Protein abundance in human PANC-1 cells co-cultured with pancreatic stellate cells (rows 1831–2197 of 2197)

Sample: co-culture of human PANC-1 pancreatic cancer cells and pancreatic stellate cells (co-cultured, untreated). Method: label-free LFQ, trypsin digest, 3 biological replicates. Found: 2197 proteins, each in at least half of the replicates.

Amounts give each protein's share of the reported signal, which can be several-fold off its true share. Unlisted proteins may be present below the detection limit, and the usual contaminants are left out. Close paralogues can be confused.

Rank	Gene	Accession	Protein name	Amount (ppm)
1831	INF2	Q27J81	Inverted formin-2	52
1832	MEA1	Q16626	Male-enhanced antigen 1	52
1833	PPFIBP1	Q86W92	Liprin-beta-1	52
1834	ELAC2	Q9BQ52	Zinc phosphodiesterase ELAC protein 2	52
1835	NDC80	O14777	Kinetochore protein NDC80 homolog	52
1836	CDK6	Q00534	Cyclin-dependent kinase 6	51
1837	LGMN	Q99538	Legumain	51
1838	FMR1	Q06787	Fragile X messenger ribonucleoprotein 1	51
1839	UBE3A	Q05086	Ubiquitin-protein ligase E3A	51
1840	HMMR	O75330	Hyaluronan mediated motility receptor	51
1841	ZGPAT	Q8N5A5	Zinc finger CCCH-type with G patch domain-containing protein	51
1842	BRCC3	P46736	Lys-63-specific deubiquitinase BRCC36	51
1843	MRPS5	P82675	Small ribosomal subunit protein uS5m	51
1844	MRPS23	Q9Y3D9	Small ribosomal subunit protein mS23	51
1845	NIT1	Q86X76	Deaminated glutathione amidase	50
1846	STAMBP	O95630	STAM-binding protein	50
1847	H2AX	P16104	Histone H2AX	50
1848	H3-3A	P84243	Histone H3.3	50
1849	LZIC	Q8WZA0	Protein LZIC	50
1850	GADD45GIP1	Q8TAE8	Large ribosomal subunit protein mL64	50
1851	ATG7	O95352	Ubiquitin-like modifier-activating enzyme ATG7	50
1852	CSTF3	Q12996	Cleavage stimulation factor subunit 3	50
1853	SEH1L	Q96EE3	Nucleoporin SEH1	50
1854	AGA	P20933	N(4)-(beta-N-acetylglucosaminyl)-L-asparaginase	50
1855	WDR82	Q6UXN9	WD repeat-containing protein 82	50
1856	ZFR	Q96KR1	Zinc finger RNA-binding protein	49
1857	MED15	Q96RN5	Mediator of RNA polymerase II transcription subunit 15	49
1858	PRCP	P42785	Lysosomal Pro-X carboxypeptidase	49
1859	MMAB	Q96EY8	Corrinoid adenosyltransferase MMAB	49
1860	RBMX	P38159	RNA-binding motif protein, X chromosome	49
1861	ARIH1	Q9Y4X5	E3 ubiquitin-protein ligase ARIH1	49
1862	GGA1	Q9UJY5	ADP-ribosylation factor-binding protein GGA1	49
1863	SNAP29	O95721	Synaptosomal-associated protein 29	49
1864	PLOD3	O60568	Multifunctional procollagen lysine hydroxylase and glycosyltransferase LH3	49
1865	FECH	P22830	Ferrochelatase, mitochondrial	49
1866	SNW1	Q13573	SNW domain-containing protein 1	49
1867	RAI14	Q9P0K7	Ankycorbin	49
1868	CUTC	Q9NTM9	Copper homeostasis protein cutC homolog	49
1869	ROCK1	Q13464	Rho-associated protein kinase 1	49
1870	CHD1L	Q86WJ1	Chromodomain-helicase-DNA-binding protein 1-like	49
1871	ARID1A	O14497	AT-rich interactive domain-containing protein 1A	49
1872	DOHH	Q9BU89	Deoxyhypusine hydroxylase	49
1873	AP1B1	Q10567	AP-1 complex subunit beta-1	49
1874	DIDO1	Q9BTC0	Death-inducer obliterator 1	48
1875	VPS26A	O75436	Vacuolar protein sorting-associated protein 26A	48
1876	PFKL	P17858	ATP-dependent 6-phosphofructokinase, liver type	48
1877	RTF1	Q92541	RNA polymerase-associated protein RTF1 homolog	48
1878	NBN	O60934	Nibrin	48
1879	POLR2B	P30876	DNA-directed RNA polymerase II subunit RPB2	48
1880	CAB39	Q9Y376	Calcium-binding protein 39	48
1881	GM2A	P17900	Ganglioside GM2 activator	48
1882	PRC1	O43663	Protein regulator of cytokinesis 1	48
1883	DIS3	Q9Y2L1	Exosome complex exonuclease RRP44	48
1884	GID8	Q9NWU2	Glucose-induced degradation protein 8 homolog	47
1885	Mgu	P10746	Uroporphyrinogen-III synthase	47
1886	RAB3GAP1	Q15042	Rab3 GTPase-activating protein catalytic subunit	47
1887	CASP7	P55210	Caspase-7	47
1888	SMN1	Q16637	Survival motor neuron protein	46
1889	HSPBP1	Q9NZL4	Hsp70-binding protein 1	46
1890	IFI35	P80217	Interferon-induced 35 kDa protein	46
1891	HSD17B4	P51659	Peroxisomal multifunctional enzyme type 2	46
1892	PRPF31	Q8WWY3	U4/U6 small nuclear ribonucleoprotein Prp31	46
1893	UBR7	Q8N806	Putative E3 ubiquitin-protein ligase UBR7	46
1894	SQOR	Q9Y6N5	Sulfide:quinone oxidoreductase, mitochondrial	46
1895	SEPTIN8	Q92599	Septin-8	46
1896	NF2	P35240	Merlin	46
1897	MRPS9	P82933	Small ribosomal subunit protein uS9m	46
1898	RNF40	O75150	E3 ubiquitin-protein ligase BRE1B	45
1899	IWS1	Q96ST2	Protein IWS1 homolog	45
1900	NT5C	Q8TCD5	5'(3')-deoxyribonucleotidase, cytosolic type	45
1901	KIF3B	O15066	Kinesin-like protein KIF3B	45
1902	OSBP	P22059	Oxysterol-binding protein 1	45
1903	MRPL41	Q8IXM3	Large ribosomal subunit protein mL41	45
1904	CSTF2T	Q9H0L4	Cleavage stimulation factor subunit 2 tau variant	45
1905	NDUFS6	O75380	NADH dehydrogenase [ubiquinone] iron-sulfur protein 6, mitochondrial	45
1906	NSRP1	Q9H0G5	Nuclear speckle splicing regulatory protein 1	45
1907	MICAL1	Q8TDZ2	[F-actin]-monooxygenase MICAL1	45
1908	ABHD10	Q9NUJ1	Palmitoyl-protein thioesterase ABHD10, mitochondrial	44
1909	ALDH4A1	P30038	Delta-1-pyrroline-5-carboxylate dehydrogenase, mitochondrial	44
1910	FKBP14	Q9NWM8	Peptidyl-prolyl cis-trans isomerase FKBP14	44
1911	CTBS	Q01459	Di-N-acetylchitobiase	44
1912	EEFSEC	P57772	Selenocysteine-specific elongation factor	44
1913	DHX36	Q9H2U1	ATP-dependent DNA/RNA helicase DHX36	44
1914	GABARAP	O95166	Gamma-aminobutyric acid receptor-associated protein	44
1915	PPP1R9B	Q96SB3	Neurabin-2	44
1916	WDR5	P61964	WD repeat-containing protein 5	44
1917	MRPS11	P82912	Small ribosomal subunit protein uS11m	44
1918	MRPS22	P82650	Small ribosomal subunit protein mS22	44
1919	ACOT9	Q9Y305	Acyl-coenzyme A thioesterase 9, mitochondrial	44
1920	NUP93	Q8N1F7	Nuclear pore complex protein Nup93	44
1921	SLC4A1AP	Q9BWU0	Kanadaptin	44
1922	GSTM2	P28161	Glutathione S-transferase Mu 2	44
1923	MRPL15	Q9P015	Large ribosomal subunit protein uL15m	44
1924	EIF2B4	Q9UI10	Translation initiation factor eIF2B subunit delta	44
1925	MYO1E	Q12965	Unconventional myosin-Ie	43
1926	MAPK3	P27361	Mitogen-activated protein kinase 3	43
1927	WBP4	O75554	WW domain-binding protein 4	43
1928	POLR2D	O15514	DNA-directed RNA polymerase II subunit RPB4	43
1929	ACBD3	Q9H3P7	Golgi resident protein GCP60	43
1930	RBM39	Q14498	RNA-binding protein 39	43
1931	PNPO	Q9NVS9	Pyridoxine-5'-phosphate oxidase	43
1932	MVB12A	Q96EY5	Multivesicular body subunit 12A	43
1933	NUP62	P37198	Nuclear pore glycoprotein p62	43
1934	SCAF4	O95104	SR-related and CTD-associated factor 4	43
1935	CLPB	Q9H078	Mitochondrial disaggregase	43
1936	MRPL52	Q86TS9	Large ribosomal subunit protein mL52	43
1937	NCAPG	Q9BPX3	Condensin complex subunit 3	43
1938	QDPR	P09417	Dihydropteridine reductase	43
1939	LYPLA1	O75608	Acyl-protein thioesterase 1	43
1940	PITHD1	Q9GZP4	PITH domain-containing protein 1	43
1941	DHX29	Q7Z478	ATP-dependent RNA helicase DHX29	43
1942	PRPF8	Q6P2Q9	Pre-mRNA-processing-splicing factor 8	43
1943	MAD1L1	Q9Y6D9	Mitotic spindle assembly checkpoint protein MAD1	43
1944	EIF4G3	O43432	Eukaryotic translation initiation factor 4 gamma 3	43
1945	KIF1A	Q12756	Kinesin-like protein KIF1A	43
1946	VPS26B	Q4G0F5	Vacuolar protein sorting-associated protein 26B	43
1947	ZNF638	Q14966	Zinc finger protein 638	43
1948	NDUFV2	P19404	NADH dehydrogenase [ubiquinone] flavoprotein 2, mitochondrial	42
1949	MRPS26	Q9BYN8	Small ribosomal subunit protein mS26	42
1950	SRGAP2B/SRGAP2C/SRGAP2	P0DMP2	SLIT-ROBO Rho GTPase-activating protein 2B	42
1951	PML	P29590	Protein PML	42
1952	PTBP3	O95758	Polypyrimidine tract-binding protein 3	42
1953	PSMD5	Q16401	26S proteasome non-ATPase regulatory subunit 5	42
1954	UBE2T	Q9NPD8	Ubiquitin-conjugating enzyme E2 T	42
1955	PRCC	Q92733	Proline-rich protein PRCC	42
1956	CERT1	Q9Y5P4	Ceramide transfer protein	42
1957	CYB5R2	Q6BCY4	NADH-cytochrome b5 reductase 2	42
1958	CDC73	Q6P1J9	Parafibromin	42
1959	DIABLO	Q9NR28	Diablo IAP-binding mitochondrial protein	42
1960	MDC1	Q14676	Mediator of DNA damage checkpoint protein 1	42
1961	ESF1	Q9H501	ESF1 homolog	42
1962	IPO9	Q96P70	Importin-9	42
1963	LIG3	P49916	DNA ligase 3	41
1964	RNF214	Q8ND24	RING finger protein 214	41
1965	HDAC2	Q92769	Histone deacetylase 2	41
1966	GMNN	O75496	Geminin	41
1967	CLIP2	Q9UDT6	CAP-Gly domain-containing linker protein 2	41
1968	URI1	O94763	Unconventional prefoldin RPB5 interactor 1	41
1969	HMCES	Q96FZ2	Abasic site processing protein HMCES	41
1970	CD151	P48509	CD151 antigen	41
1971	SAP30BP	Q9UHR5	SAP30-binding protein	40
1972	FIP1L1	Q6UN15	Pre-mRNA 3'-end-processing factor FIP1	40
1973	SDHB	P21912	Succinate dehydrogenase [ubiquinone] iron-sulfur subunit, mitochondrial	40
1974	GET3	O43681	ATPase GET3	40
1975	MBNL2	Q5VZF2	Muscleblind-like protein 2	40
1976	PPM1F	P49593	Protein phosphatase 1F	40
1977	DNAJC3	Q13217	DnaJ homolog subfamily C member 3	40
1978	C19orf53	Q9UNZ5	Leydig cell tumor 10 kDa protein homolog	40
1979	EIF4A2	Q14240	Eukaryotic initiation factor 4A-II	40
1980	SMARCB1	Q12824	SWI/SNF-related matrix-associated actin-dependent regulator of chromatin subfamily B member 1	40
1981	TRAFD1	O14545	TRAF-type zinc finger domain-containing protein 1	40
1982	DARS2	Q6PI48	Aspartate--tRNA ligase, mitochondrial	40
1983	BAX	Q07812	Apoptosis regulator BAX	40
1984	SH3PXD2B	A1X283	SH3 and PX domain-containing protein 2B	40
1985	EXOSC1	Q9Y3B2	Exosome complex component CSL4	40
1986	TSC22D2	O75157	TSC22 domain family protein 2	40
1987	TBC1D13	Q9NVG8	TBC1 domain family member 13	40
1988	RBM26	Q5T8P6	RNA-binding protein 26	40
1989	RFC4	P35249	Replication factor C subunit 4	40
1990	POLR2F	P61218	DNA-directed RNA polymerases I, II, and III subunit RPABC2	40
1991	ALKBH5	Q6P6C2	RNA demethylase ALKBH5	40
1992	EPN1	Q9Y6I3	Epsin-1	39
1993	MAZ	P56270	Myc-associated zinc finger protein	39
1994	GOLGA4	Q13439	Golgin subfamily A member 4	39
1995	MVK	Q03426	Mevalonate kinase	39
1996	AK3	Q9UIJ7	GTP:AMP phosphotransferase AK3, mitochondrial	39
1997	AURKA	O14965	Aurora kinase A	39
1998	LSM1	O15116	U6 snRNA-associated Sm-like protein LSm1	39
1999	EXOC1	Q9NV70	Exocyst complex component 1	39
2000	IRF2BPL	Q9H1B7	Probable E3 ubiquitin-protein ligase IRF2BPL	39
2001	CTNNBL1	Q8WYA6	Beta-catenin-like protein 1	39
2002	XPO5	Q9HAV4	Exportin-5	39
2003	S100A3	P33764	Protein S100-A3	38
2004	NFKB2	Q00653	Nuclear factor NF-kappa-B p100 subunit	38
2005	LCMT1	Q9UIC8	Leucine carboxyl methyltransferase 1	38
2006	GPKOW	Q92917	G-patch domain and KOW motifs-containing protein	38
2007	LARP1	Q6PKG0	La-related protein 1	38
2008	SPAG5	Q96R06	Sperm-associated antigen 5	38
2009	PPP4R2	Q9NY27	Serine/threonine-protein phosphatase 4 regulatory subunit 2	38
2010	ISCU	Q9H1K1	Iron-sulfur cluster assembly enzyme ISCU	38
2011	MRPS31	Q92665	Small ribosomal subunit protein mS31	37
2012	POLDIP3	Q9BY77	Polymerase delta-interacting protein 3	37
2013	AKAP13	Q12802	A-kinase anchor protein 13	37
2014	OARD1	Q9Y530	ADP-ribose glycohydrolase OARD1	37
2015	POGLUT1	Q8NBL1	Protein O-glucosyltransferase 1	37
2016	FKBP15	Q5T1M5	FK506-binding protein 15	37
2017	MNAT1	P51948	CDK-activating kinase assembly factor MAT1	37
2018	P3H2	Q8IVL5	Prolyl 3-hydroxylase 2	37
2019	RBM42	Q9BTD8	RNA-binding protein 42	37
2020	NEU1	Q99519	Sialidase-1	37
2021	ATXN10	Q9UBB4	Ataxin-10	37
2022	NCBP2	P52298	Nuclear cap-binding protein subunit 2	37
2023	CRYBG1	Q9Y4K1	Beta/gamma crystallin domain-containing protein 1	37
2024	ABI2	Q9NYB9	Abl interactor 2	37
2025	PRMT1	Q99873	Protein arginine N-methyltransferase 1	37
2026	HOMER3	Q9NSC5	Homer protein homolog 3	37
2027	EIF2B2	P49770	Translation initiation factor eIF2B subunit beta	37
2028	DYNLL2	Q96FJ2	Dynein light chain 2, cytoplasmic	36
2029	IMPDH1	P20839	Inosine-5'-monophosphate dehydrogenase 1	36
2030	SEPHS1	P49903	Selenide, water dikinase 1	36
2031	PYGL	P06737	Glycogen phosphorylase, liver form	36
2032	STAT5B/STAT5A	P51692	Signal transducer and activator of transcription 5B	36
2033	ABCF3	Q9NUQ8	ATP-binding cassette sub-family F member 3	36
2034	PMPCB	O75439	Mitochondrial-processing peptidase subunit beta	36
2035	EPS15L1	Q9UBC2	Epidermal growth factor receptor substrate 15-like 1	36
2036	PRRC2A	P48634	Protein PRRC2A	36
2037	WDR55	Q9H6Y2	WD repeat-containing protein 55	36
2038	OSBPL9	Q96SU4	Oxysterol-binding protein-related protein 9	36
2039	FAM114A2	Q9NRY5	Protein FAM114A2	35
2040	MRPL19	P49406	Large ribosomal subunit protein bL19m	35
2041	ATL3	Q6DD88	Atlastin-3	35
2042	RPL18	Q07020	Large ribosomal subunit protein eL18	35
2043	COMT	P21964	Catechol O-methyltransferase	35
2044	CCDC25	Q86WR0	Coiled-coil domain-containing protein 25	35
2045	RANBP9	Q96S59	Ran-binding protein 9	35
2046	AFAP1	Q8N556	Actin filament-associated protein 1	35
2047	BROX	Q5VW32	BRO1 domain-containing protein BROX	34
2048	NMRAL1	Q9HBL8	NmrA-like family domain-containing protein 1	34
2049	ZNF706	Q9Y5V0	Zinc finger protein 706	34
2050	LLPH	Q9BRT6	Protein LLP homolog	34
2051	RB1	P06400	Retinoblastoma-associated protein	34
2052	MRPL55	Q7Z7F7	Large ribosomal subunit protein mL55	34
2053	NDUFA2	O43678	NADH dehydrogenase [ubiquinone] 1 alpha subcomplex subunit 2	34
2054	RLIG1	Q8N999	RNA ligase 1	34
2055	COMMD4	Q9H0A8	COMM domain-containing protein 4	34
2056	BCL9L	Q86UU0	B-cell CLL/lymphoma 9-like protein	34
2057	PTGR2	Q8N8N7	Prostaglandin reductase 2	33
2058	DERPC	P0CG12	Decreased expression in renal and prostate cancer protein	33
2059	SIRT1	Q96EB6	NAD-dependent protein deacetylase sirtuin-1	33
2060	RNF20	Q5VTR2	E3 ubiquitin-protein ligase BRE1A	33
2061	COMMD8	Q9NX08	COMM domain-containing protein 8	33
2062	LIMD1	Q9UGP4	LIM domain-containing protein 1	32
2063	POLR2C	P19387	DNA-directed RNA polymerase II subunit RPB3	32
2064	AIDA	Q96BJ3	Axin interactor, dorsalization-associated protein	32
2065	RRP9	O43818	U3 small nucleolar RNA-interacting protein 2	32
2066	NBDY	A0A0U1RRE5	Negative regulator of P-body association	32
2067	PUM1/PUM2	Q14671	Pumilio homolog 1	32
2068	MRPS18A	Q9NVS2	Large ribosomal subunit protein mL66	32
2069	ZC3H14	Q6PJT7	Zinc finger CCCH domain-containing protein 14	32
2070	ZW10	O43264	Centromere/kinetochore protein zw10 homolog	32
2071	TXLNG	Q9NUQ3	Gamma-taxilin	32
2072	PREPL	Q4J6C6	Prolyl endopeptidase-like	31
2073	SH3GLB2	Q9NR46	Endophilin-B2	31
2074	ARHGAP29	Q52LW3	Rho GTPase-activating protein 29	31
2075	PSMG1	O95456	Proteasome assembly chaperone 1	31
2076	TOM1L2	Q6ZVM7	TOM1-like protein 2	31
2077	YTHDF3/YTHDF1	Q7Z739	YTH domain-containing family protein 3	31
2078	SMCHD1	A6NHR9	Structural maintenance of chromosomes flexible hinge domain-containing protein 1	31
2079	GRWD1	Q9BQ67	Glutamate-rich WD repeat-containing protein 1	31
2080	QRICH1	Q2TAL8	Transcriptional regulator QRICH1	31
2081	PACS1	Q6VY07	Phosphofurin acidic cluster sorting protein 1	31
2082	RPIA	P49247	Ribose-5-phosphate isomerase	31
2083	PSMB4	P28070	Proteasome subunit beta type-4	31
2084	MORF4L1	Q9UBU8	Mortality factor 4-like protein 1	30
2085	DNAJB4	Q9UDY4	DnaJ homolog subfamily B member 4	30
2086	ZFAND6	Q6FIF0	AN1-type zinc finger protein 6	30
2087	MRPL45	Q9BRJ2	Large ribosomal subunit protein mL45	30
2088	NAA25	Q14CX7	N-alpha-acetyltransferase 25, NatB auxiliary subunit	30
2089	CCDC93	Q567U6	Coiled-coil domain-containing protein 93	30
2090	VPS25	Q9BRG1	Vacuolar protein-sorting-associated protein 25	30
2091	NIF3L1	Q9GZT8	NIF3-like protein 1	30
2092	FBXO2	Q9UK22	F-box only protein 2	30
2093	TRMT6	Q9UJA5	tRNA (adenine(58)-N(1))-methyltransferase non-catalytic subunit TRM6	30
2094	ITSN1	Q15811	Intersectin-1	30
2095	BRD8	Q9H0E9	Bromodomain-containing protein 8	30
2096	EHBP1L1	Q8N3D4	EH domain-binding protein 1-like protein 1	30
2097	RBM25	P49756	RNA-binding protein 25	30
2098	GBF1	Q92538	Golgi-specific brefeldin A-resistance guanine nucleotide exchange factor 1	30
2099	GABPB1	Q06547	GA-binding protein subunit beta-1	30
2100	THUMPD3	Q9BV44	tRNA (guanine(6)-N(2))-methyltransferase THUMP3	29
2101	CNP	P09543	2',3'-cyclic-nucleotide 3'-phosphodiesterase	29
2102	CIP2A	Q8TCG1	Protein CIP2A	29
2103	EXOSC10	Q01780	Exosome complex component 10	29
2104	ARHGAP4	P98171	Rho GTPase-activating protein 4	29
2105	ANKMY2	Q8IV38	Ankyrin repeat and MYND domain-containing protein 2	29
2106	NEK7	Q8TDX7	Serine/threonine-protein kinase Nek7	29
2107	THOC5	Q13769	THO complex subunit 5	29
2108	NAGA	P17050	Alpha-N-acetylgalactosaminidase	29
2109	EP300/CREBBP	Q09472	Histone acetyltransferase p300	28
2110	WNK1	Q9H4A3	Serine/threonine-protein kinase WNK1	28
2111	KYAT3	Q6YP21	Kynurenine--oxoglutarate transaminase 3	28
2112	CCNT1	O60563	Cyclin-T1	28
2113	NXN	Q6DKJ4	Nucleoredoxin	28
2114	RBM24/RBM38	Q9BX46	RNA-binding protein 24	28
2115	CSNK2A3/CSNK2A1	Q8NEV1	Casein kinase II subunit alpha 3	28
2116	KIF3A	Q9Y496	Kinesin-like protein KIF3A	28
2117	UPF3B	Q9BZI7	Regulator of nonsense transcripts 3B	28
2118	ANAPC7	Q9UJX3	Anaphase-promoting complex subunit 7	28
2119	CPOX	P36551	Oxygen-dependent coproporphyrinogen-III oxidase, mitochondrial	28
2120	NUMB	P49757	Protein numb homolog	27
2121	SNUPN	O95149	Snurportin-1	27
2122	GTF2B	Q00403	Transcription initiation factor IIB	27
2123	PDRG1	Q9NUG6	p53 and DNA damage-regulated protein 1	27
2124	ATP6V1H	Q9UI12	V-type proton ATPase subunit H	27
2125	RABEP2	Q9H5N1	Rab GTPase-binding effector protein 2	27
2126	DDX43	Q9NXZ2	Probable ATP-dependent RNA helicase DDX43	27
2127	RAB21	Q9UL25	Ras-related protein Rab-21	27
2128	STXBP2	Q15833	Syntaxin-binding protein 2	27
2129	NIPSNAP3A	Q9UFN0	Protein NipSnap homolog 3A	26
2130	EARS2	Q5JPH6	Nondiscriminating glutamyl-tRNA synthetase EARS2, mitochondrial	26
2131	EMD	P50402	Emerin	26
2132	RNF2/RING1	Q99496	E3 ubiquitin-protein ligase RING2	26
2133	MRPS25	P82663	Small ribosomal subunit protein mS25	26
2134	SKIC2	Q15477	Superkiller complex protein 2	26
2135	NOP10	Q9NPE3	H/ACA ribonucleoprotein complex subunit 3	25
2136	ARMT1	Q9H993	Damage-control phosphatase ARMT1	25
2137	RRAS/RRAS2	P10301	Ras-related protein R-Ras	25
2138	GCDH	Q92947	Glutaryl-CoA dehydrogenase, mitochondrial	25
2139	NUP54	Q7Z3B4	Nucleoporin p54	25
2140	PEX19	P40855	Peroxisomal biogenesis factor 19	25
2141	HOOK3	Q86VS8	Protein Hook homolog 3	25
2142	ECHDC1	Q9NTX5	Ethylmalonyl-CoA decarboxylase	25
2143	ZNF598	Q86UK7	E3 ubiquitin-protein ligase ZNF598	25
2144	IRGQ	Q8WZA9	Immunity-related GTPase family Q protein	24
2145	MRPL39	Q9NYK5	Large ribosomal subunit protein mL39	24
2146	SEC24D	O94855	Protein transport protein Sec24D	24
2147	JMJD6	Q6NYC1	Bifunctional arginine demethylase and lysyl-hydroxylase JMJD6	24
2148	HTATIP2	Q9BUP3	Protein HTATIP2	24
2149	TFRC	P02786	Transferrin receptor protein 1	24
2150	NCAPD2	Q15021	Condensin complex subunit 1	24
2151	ITGA2	P17301	Integrin alpha-2	24
2152	HARS2	P49590	Histidine--tRNA ligase, mitochondrial	24
2153	TMED10	P49755	Transmembrane emp24 domain-containing protein 10	24
2154	RWDD1	Q9H446	RWD domain-containing protein 1	23
2155	MRPL1	Q9BYD6	Large ribosomal subunit protein uL1m	23
2156	MYEF2	Q9P2K5	Myelin expression factor 2	23
2157	NUB1	Q9Y5A7	NEDD8 ultimate buster 1	23
2158	WDR26	Q9H7D7	WD repeat-containing protein 26	23
2159	EXOC2	Q96KP1	Exocyst complex component 2	23
2160	MRPL30	Q8TCC3	Large ribosomal subunit protein uL30m	23
2161	WAPL	Q7Z5K2	Wings apart-like protein homolog	23
2162	AP3S1	Q92572	AP-3 complex subunit sigma-1	23
2163	MRRF	Q96E11	Ribosome-recycling factor, mitochondrial	22
2164	PARG	Q86W56	Poly(ADP-ribose) glycohydrolase	22
2165	LYPLAL1	Q5VWZ2	Lysophospholipase-like protein 1	22
2166	RIGI	O95786	Antiviral innate immune response receptor RIG-I	21
2167	BPHL	Q86WA6	Serine hydrolase BPHL	21
2168	COASY	Q13057	Bifunctional coenzyme A synthase	21
2169	BABAM2	Q9NXR7	BRISC and BRCA1-A complex member 2	21
2170	NTMT1	Q9BV86	N-terminal Xaa-Pro-Lys N-methyltransferase 1	21
2171	SIN3A	Q96ST3	Paired amphipathic helix protein Sin3a	20
2172	TNFAIP2	Q03169	Tumor necrosis factor alpha-induced protein 2	20
2173	NFKB1	P19838	Nuclear factor NF-kappa-B p105 subunit	20
2174	DDX47	Q9H0S4	Probable ATP-dependent RNA helicase DDX47	20
2175	HDAC6	Q9UBN7	Protein deacetylase HDAC6	20
2176	ABR	Q12979	Active breakpoint cluster region-related protein	20
2177	ARHGAP35	Q9NRY4	Rho GTPase-activating protein 35	20
2178	C2orf49	Q9BVC5	Ashwin	19
2179	TUBB4A	P04350	Tubulin beta-4A chain	19
2180	ADO	Q96SZ5	2-aminoethanethiol dioxygenase	19
2181	MTIF2	P46199	Translation initiation factor IF-2, mitochondrial	18
2182	RIOX2	Q8IUF8	Ribosomal oxygenase 2	18
2183	UHRF1/UHRF2	Q96T88	E3 ubiquitin-protein ligase UHRF1	18
2184	DDX20	Q9UHI6	Probable ATP-dependent RNA helicase DDX20	17
2185	HLTF	Q14527	Helicase-like transcription factor	17
2186	HDHD5	Q9BXW7	Haloacid dehalogenase-like hydrolase domain-containing 5	17
2187	RABEP1	Q15276	Rab GTPase-binding effector protein 1	17
2188	ITSN2	Q9NZM3	Intersectin-2	17
2189	SGTB	Q96EQ0	Small glutamine-rich tetratricopeptide repeat-containing protein beta	16
2190	LEO1	Q8WVC0	RNA polymerase-associated protein LEO1	15
2191	LARP7	Q4G0J3	La-related protein 7	15
2192	UCK2	Q9BZX2	Uridine-cytidine kinase 2	14
2193	COMMD3	Q9UBI1	COMM domain-containing protein 3	14
2194	ZNF217	O75362	Zinc finger protein 217	14
2195	UBE2F	Q969M7	NEDD8-conjugating enzyme UBE2F	13
2196	AKAP8	O43823	A-kinase anchor protein 8	11
2197	SPC25	Q9HBM1	Kinetochore protein Spc25	9.3